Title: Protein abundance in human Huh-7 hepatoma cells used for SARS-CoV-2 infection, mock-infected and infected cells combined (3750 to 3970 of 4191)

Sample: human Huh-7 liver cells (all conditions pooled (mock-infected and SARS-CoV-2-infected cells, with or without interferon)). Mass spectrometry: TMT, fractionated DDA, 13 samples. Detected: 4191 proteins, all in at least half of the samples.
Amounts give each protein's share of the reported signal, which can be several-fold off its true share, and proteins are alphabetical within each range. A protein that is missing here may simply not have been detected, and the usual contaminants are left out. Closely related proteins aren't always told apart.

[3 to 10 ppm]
- AAR2 Protein AAR2 homolog
- AASS Alpha-aminoadipic semialdehyde synthase, mitochondrial
- ABCB7 Iron-sulfur clusters transporter ABCB7, mitochondrial
- AFF4 AF4/FMR2 family member 4
- AGA N(4)-(beta-N-acetylglucosaminyl)-L-asparaginase
- AGFG2 Arf-GAP domain and FG repeat-containing protein 2
- AHNAK2 Protein AHNAK2
- AKAP13 A-kinase anchor protein 13
- AKT2 RAC-beta serine/threonine-protein kinase
- ALG2 Alpha-1,3/1,6-mannosyltransferase ALG2
- ALKBH6 Probable RNA/DNA demethylase ALKBH6
- ANAPC5 Anaphase-promoting complex subunit 5
- ANKRD13A Ankyrin repeat domain-containing protein 13A
- APOBR Apolipoprotein B receptor
- ARF6 ADP-ribosylation factor 6
- ARHGEF2 Rho guanine nucleotide exchange factor 2
- ARHGEF5 Rho guanine nucleotide exchange factor 5
- ATF7/ATF2 Cyclic AMP-dependent transcription factor ATF-7
- ATP11A Phospholipid-transporting ATPase IH
- B4GALT4 Beta-1,4-galactosyltransferase 4
- BCS1L Mitochondrial chaperone BCS1
- BLOC1S3 Biogenesis of lysosome-related organelles complex 1 subunit 3
- BOD1L1 Biorientation of chromosomes in cell division protein 1-like 1
- BRD1 Bromodomain-containing protein 1
- BROX BRO1 domain-containing protein BROX
- BTAF1 TATA-binding protein-associated factor 172
- CBLL1 E3 ubiquitin-protein ligase Hakai
- CCDC90B Coiled-coil domain-containing protein 90B, mitochondrial
- CHEK2 Serine/threonine-protein kinase Chk2
- CIAO2A Cytosolic iron-sulfur assembly component 2A
- CIP2A Protein CIP2A
- CLP1 Polyribonucleotide 5'-hydroxyl-kinase Clp1
- COG2 Conserved oligomeric Golgi complex subunit 2
- COX7C Cytochrome c oxidase subunit 7C, mitochondrial
- CRABP1 Cellular retinoic acid-binding protein 1
- CRADD Death domain-containing protein CRADD
- CTH Cystathionine gamma-lyase
- DCAF5 DDB1- and CUL4-associated factor 5
- DDX59 Probable ATP-dependent RNA helicase DDX59
- DGLUCY D-glutamate cyclase, mitochondrial
- DPH6 Diphthine--ammonia ligase
- DUSP11 RNA/RNP complex-1-interacting phosphatase
- EEPD1 Endonuclease/exonuclease/phosphatase family domain-containing protein 1
- EHBP1L1 EH domain-binding protein 1-like protein 1
- EHMT2 Histone-lysine N-methyltransferase EHMT2
- EIF4EBP1 Eukaryotic translation initiation factor 4E-binding protein 1
- FAM213B Prostamide/prostaglandin F synthase
- FAM76A Protein FAM76A
- FBXL15 F-box/LRR-repeat protein 15
- FBXL18 F-box/LRR-repeat protein 18
- FLYWCH2 FLYWCH family member 2
- FNTA Protein farnesyltransferase/geranylgeranyltransferase type-1 subunit alpha
- FOXP1 Forkhead box protein P1
- GALT Galactose-1-phosphate uridylyltransferase
- GBE1 1,4-alpha-glucan-branching enzyme
- GGA3 ADP-ribosylation factor-binding protein GGA3
- GNA13 Guanine nucleotide-binding protein subunit alpha-13
- GPATCH8 G patch domain-containing protein 8
- GPX4 Phospholipid hydroperoxide glutathione peroxidase GPX4
- GSK3B Glycogen synthase kinase-3 beta
- GSPT2 Eukaryotic peptide chain release factor GTP-binding subunit ERF3B
- GTF3A Transcription factor IIIA
- GTSF1 Gametocyte-specific factor 1
- GZF1 GDNF-inducible zinc finger protein 1
- HELZ2 3'-5' exoribonuclease HELZ2
- HIP1 Huntingtin-interacting protein 1
- HS2ST1 Heparan sulfate 2-O-sulfotransferase 1
- HSPA13 Heat shock 70 kDa protein 13
- HUS1 Checkpoint protein HUS1
- IFI35 Interferon-induced 35 kDa protein
- IFIT5 Interferon-induced protein with tetratricopeptide repeats 5
- IGFBP7 Insulin-like growth factor-binding protein 7
- INTS3 Integrator complex subunit 3
- IQGAP3 Ras GTPase-activating-like protein IQGAP3
- ISOC2 Isochorismatase domain-containing protein 2
- KAZN Kazrin
- KIF1B Kinesin-like protein KIF1B
- KIF22 Kinesin-like protein KIF22
- LAMTOR5 Ragulator complex protein LAMTOR5
- LANCL2 LanC-like protein 2
- LCLAT1 Lysocardiolipin acyltransferase 1
- LCP1 Plastin-2
- LNPEP Leucyl-cystinyl aminopeptidase
- LRRC57 Leucine-rich repeat-containing protein 57
- LRRFIP2 Leucine-rich repeat flightless-interacting protein 2
- MAFF Transcription factor MafF
- MAGED1 Melanoma-associated antigen D1
- MAP2K7 Dual specificity mitogen-activated protein kinase kinase 7
- MAPK9 Mitogen-activated protein kinase 9
- MCAT Malonyl-CoA-acyl carrier protein transacylase, mitochondrial
- METTL16 RNA N(6)-adenosine-methyltransferase METTL16
- MFN2 Mitofusin-2
- MICAL3/MICAL2 [F-actin]-monooxygenase MICAL3
- MICALL2 MICAL-like protein 2
- MIDEAS Mitotic deacetylase-associated SANT domain protein
- MIS18A Protein Mis18-alpha
- MTMR14 Phosphatidylinositol-3,5-bisphosphate 3-phosphatase MTMR14
- MUTYH Adenine DNA glycosylase
- MVB12A Multivesicular body subunit 12A
- MVK Mevalonate kinase
- MXRA7 Matrix-remodeling-associated protein 7
- MYCBP2 E3 ubiquitin-protein ligase MYCBP2
- MYD88 Myeloid differentiation primary response protein MyD88
- NAA25 N-alpha-acetyltransferase 25, NatB auxiliary subunit
- NARS2 Asparaginyl-tRNA synthetase
- NAXD ATP-dependent (S)-NAD(P)H-hydrate dehydratase
- NDUFAF4 NADH dehydrogenase [ubiquinone] 1 alpha subcomplex assembly factor 4
- NGDN Neuroguidin
- NGLY1 Peptide-N(4)-(N-acetyl-beta-glucosaminyl)asparagine amidase
- NIPBL Nipped-B-like protein
- NOL8 Nucleolar protein 8
- NSUN6 tRNA (cytosine(72)-C(5))-methyltransferase NSUN6
- NUP188 Nucleoporin NUP188
- NUP85 Nuclear pore complex protein Nup85
- ORC4 Origin recognition complex subunit 4
- OTUD6B Deubiquitinase OTUD6B
- OXA1L Mitochondrial inner membrane protein OXA1L
- PARVA/PARVB Alpha-parvin
- PCLAF PCNA-associated factor
- PCTP Phosphatidylcholine transfer protein
- PET117 Protein PET117 homolog, mitochondrial
- PHACTR4 Phosphatase and actin regulator 4
- PHAX Phosphorylated adapter RNA export protein
- PHYHD1 Phytanoyl-CoA dioxygenase domain-containing protein 1
- PIGS GPI-anchor transamidase component PIGS
- PLEKHA1 Pleckstrin homology domain-containing family A member 1
- PLEKHG3 Pleckstrin homology domain-containing family G member 3
- PLEKHM2 Pleckstrin homology domain-containing family M member 2
- PLS1 Plastin-1
- POLR2M DNA-directed RNA polymerase II subunit GRINL1A, isoforms 4/5
- PPFIBP1 Liprin-beta-1
- PPP1R21 Protein phosphatase 1 regulatory subunit 21
- PRAG1 Inactive tyrosine-protein kinase PRAG1
- PRKAB1 5'-AMP-activated protein kinase subunit beta-1
- PRKCZ Protein kinase C zeta type
- PRR36 Proline-rich protein 36
- PTK2 Focal adhesion kinase 1
- PTPRF Receptor-type tyrosine-protein phosphatase F
- QNG1 Queuosine 5'-phosphate N-glycosylase/hydrolase
- RAB13 Ras-related protein Rab-13
- RAB31 Ras-related protein Rab-31
- RAF1 RAF proto-oncogene serine/threonine-protein kinase
- RB1 Retinoblastoma-associated protein
- RBBP5 Retinoblastoma-binding protein 5
- RCCD1 RCC1 domain-containing protein 1
- RCHY1 RING finger and CHY zinc finger domain-containing protein 1
- RELL1 RELT-like protein 1
- RER1 Protein RER1
- RESF1 Retroelement silencing factor 1
- RINL Ras and Rab interactor-like protein
- RLF Zinc finger protein Rlf
- RMND5A E3 ubiquitin-protein transferase RMND5A
- RNASEH2B Ribonuclease H2 subunit B
- RNGTT mRNA-capping enzyme
- RWDD4 RWD domain-containing protein 4
- SAP130 Histone deacetylase complex subunit SAP130
- SAP30L Histone deacetylase complex subunit SAP30L
- SBNO1 Protein strawberry notch homolog 1
- SCLY Selenocysteine lyase
- SEC11A Signal peptidase complex catalytic subunit SEC11A
- SFXN2 Sideroflexin-2
- SFXN4 Sideroflexin-4
- SH3BP4 SH3 domain-binding protein 4
- SIAE Sialate O-acetylesterase
- SIGIRR Single Ig IL-1-related receptor
- SIRPA/SIRPB1 Tyrosine-protein phosphatase non-receptor type substrate 1
- SIRT1 NAD-dependent protein deacetylase sirtuin-1
- SKIC3 Superkiller complex protein 3
- SLC39A14 Metal cation symporter ZIP14
- SLC39A4 Zinc transporter ZIP4
- SMC6 Structural maintenance of chromosomes protein 6
- SMIM13 Small integral membrane protein 13
- SNAPC4 snRNA-activating protein complex subunit 4
- SNAPIN SNARE-associated protein Snapin
- SORT1 Sortilin
- SP6 Transcription factor Sp6
- SPAST Spastin
- SRCAP Helicase SRCAP
- SSBP3 Single-stranded DNA-binding protein 3
- STK17B Serine/threonine-protein kinase 17B
- STRN3 Striatin-3
- STX17 Syntaxin-17
- SUDS3 Sin3 histone deacetylase corepressor complex component SDS3
- SULT2A1 Sulfotransferase 2A1
- SUOX Sulfite oxidase, mitochondrial
- SUZ12 Polycomb protein SUZ12
- SYMPK Symplekin
- SYTL1 Synaptotagmin-like protein 1
- TAF4 Transcription initiation factor TFIID subunit 4
- TAF5/KATNIP Transcription initiation factor TFIID subunit 5
- TARS2 Threonine--tRNA ligase, mitochondrial
- TBC1D10B TBC1 domain family member 10B
- TCF25 Ribosome quality control complex subunit TCF25
- THNSL1 Threonine synthase-like 1
- TJAP1 Tight junction-associated protein 1
- TOM1L1 TOM1-like protein 1
- TOMM6 Mitochondrial import receptor subunit TOM6 homolog
- TOPBP1 DNA topoisomerase 2-binding protein 1
- TPRG1L Tumor protein p63-regulated gene 1-like protein
- TRIM27 Zinc finger protein RFP
- TRIM65 E3 ubiquitin-protein ligase TRIM65
- TRIOBP TRIO and F-actin-binding protein
- TRMT10A tRNA methyltransferase 10 homolog A
- TSKU Tsukushi
- TSPYL1 Testis-specific Y-encoded-like protein 1
- TUT1 Speckle targeted PIP5K1A-regulated poly(A) polymerase
- UBE2Q1 Ubiquitin-conjugating enzyme E2 Q1
- URB1 Nucleolar pre-ribosomal-associated protein 1
- USP19 Ubiquitin carboxyl-terminal hydrolase 19
- USP28 Ubiquitin carboxyl-terminal hydrolase 28
- VAV2 Guanine nucleotide exchange factor VAV2
- VCPIP1 Deubiquitinating protein VCPIP1
- VTI1A Vesicle transport through interaction with t-SNAREs homolog 1A
- VTI1B Vesicle transport through interaction with t-SNAREs homolog 1B
- XPA DNA repair protein complementing XP-A cells
- ZC3H13 Zinc finger CCCH domain-containing protein 13
- ZC3H7B Zinc finger CCCH domain-containing protein 7B
- ZMYM6 Zinc finger MYM-type protein 6
- ZNF219 Zinc finger protein 219
- ZNF581 Zinc finger protein 581
- ZNF771 Zinc finger protein 771